# Isovaleryl-CoA dehydrogenase, mitochondrial (ivd) in Xenopus tropicalis

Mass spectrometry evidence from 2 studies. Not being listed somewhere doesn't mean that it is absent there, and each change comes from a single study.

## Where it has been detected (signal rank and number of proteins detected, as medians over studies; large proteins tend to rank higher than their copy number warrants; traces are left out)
embryo	rank 440 of 1900 (1 study)
toe tip	rank 1100 of 2300 (1 study)
back skin	rank 1400 of 2100 (1 study)
toe tip with claw	rank 1400 of 2100 (1 study)